== Protein composition of seminal foam from adult male Japanese quail (Coturnix japonica) raised on two rearing diets ==

The proctodeal gland of male Japanese quail produces a seminal foam that accompanies the ejaculate and enhances fertilisation. As chicks, the males were reared on either a standard or a protein-restricted diet, then all received the same adult diet. Foam from several males was pooled per sample, and both diet groups are combined here to describe the foam proteome, measured by label-free LC-MS/MS.

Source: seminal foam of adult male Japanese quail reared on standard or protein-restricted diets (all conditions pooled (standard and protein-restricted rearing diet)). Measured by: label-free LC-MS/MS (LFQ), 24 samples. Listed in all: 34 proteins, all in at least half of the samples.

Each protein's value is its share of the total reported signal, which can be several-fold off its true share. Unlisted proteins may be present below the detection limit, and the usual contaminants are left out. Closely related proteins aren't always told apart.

gene	protein_id	name	share (%)	found_in
APOA1	P32918	Apolipoprotein A-I	14	24/24
LTF	A0A8C2SMS1	A0A8C2SMS1_COTJA Ovotransferrin	7.6	24/24
LOC107320451	A0A8C2YAY3	A0A8C2YAY3_COTJA Ovoinhibitor	6.1	24/24
KRT19	A0A8C2SZI8	A0A8C2SZI8_COTJA Keratin, type I cytoskeletal 19	5.8	22/24
LOC107321681	Q9I9P7	Extracellular fatty acid-binding protein	5.5	24/24
A0A8C2STB4	A0A8C2STB4	A0A8C2STB4_COTJA IF rod domain-containing protein	4.1	24/24
NUCB2	A0A8C2T2B9	A0A8C2T2B9_COTJA Nucleobindin 2	3.8	24/24
A0A8C2UDZ2	A0A8C2UDZ2	Uncharacterized protein	3.5	24/24
LOC107324456	A0A8C2TTQ2	A0A8C2TTQ2_COTJA Protein S100-A12-like	2.6	24/24
LOC107324776	A0A8C2TVM8	A0A8C2TVM8_COTJA Polymeric immunoglobulin receptor-like	2.6	24/24
A0A8C2STG9	A0A8C2STG9	A0A8C2STG9_COTJA IF rod domain-containing protein	1.3	24/24
ANXA1	A0A8C2T7L0	A0A8C2T7L0_COTJA Annexin	1.2	24/24
ANXA2	A0A8C2TPI2	A0A8C2TPI2_COTJA Annexin	1.2	24/24
LOC107307139	A0A8C2SM62	A0A8C2SM62_COTJA Lysozyme g	0.94	22/24
APOA4	A0A8C2TIV7	A0A8C2TIV7_COTJA Apolipoprotein A4	0.9	23/24
LOC107324454	A0A8C2TQI3	A0A8C2TQI3_COTJA Protein S100-A6	0.86	21/24
ACTG1	A0A8C2UDR3	A0A8C2UDR3_COTJA Actin gamma 1	0.75	23/24
A0A8C2UCJ4	A0A8C2UCJ4	A0A8C2UCJ4_COTJA CUB and zona pellucida-like domain-containing protein 1	0.72	18/24
SFN	A0A8C2YE51	A0A8C2YE51_COTJA Stratifin	0.66	20/24
LOC107318442	A0A8C2YEK4	A0A8C2YEK4_COTJA Ovostatin-like	0.49	18/24
IL4I1	A0A8C2TWM1	A0A8C2TWM1_COTJA Amine oxidase	0.32	17/24
LOC107312412	A0A8C2T7P9	A0A8C2T7P9_COTJA Histone H4	0.3	18/24
LOC107324455	A0A8C2TQR6	A0A8C2TQR6_COTJA Protein S100-A9-like	0.28	16/24
A0A8C2Y6G8	A0A8C2Y6G8	A0A8C2Y6G8_COTJA Secreted protein	0.28	13/24
JUP	A0A8C2SZP7	A0A8C2SZP7_COTJA Junction plakoglobin	0.22	20/24
UBA52	A0A8C2THV3	A0A8C2THV3_COTJA Ubiquitin-60S ribosomal protein L40	0.17	15/24
LOC107325791	A0A8C2ST36	A0A8C2ST36_COTJA Keratin, type II cytoskeletal 8-like	0.16	14/24
ALB	A0A8C2SRB3	A0A8C2SRB3_COTJA Albumin	0.13	13/24
A0A8C2Y9E7	A0A8C2Y9E7	A0A8C2Y9E7_COTJA Immunoglobulin lambda like polypeptide 1	0.13	12/24
LOC107308406	A0A8C2SV93	A0A8C2SV93_COTJA Matrilysin-like	0.11	15/24
LOC107324459	A0A8C2TSS8	A0A8C2TSS8_COTJA Protein S100-A14-like	0.084	16/24
LOC107325873	A0A8C2T0Q0	A0A8C2T0Q0_COTJA Deleted in malignant brain tumors 1 protein-like	0.083	14/24
HSPA8	A0A8C2T7M4	A0A8C2T7M4_COTJA Heat shock cognate 71 kDa protein	0.069	15/24
QSOX1	A0A8C2UK53	A0A8C2UK53_COTJA Sulfhydryl oxidase	0.033	13/24

Keratin 19 and other intermediate-filament proteins rank high. This points to sloughed epithelial cells from the cloacal gland as a major source of foam protein. Apolipoprotein A-I, ovotransferrin, ovoinhibitor and lysozyme g suggest a secretory fraction with lipid-carrying and antimicrobial roles.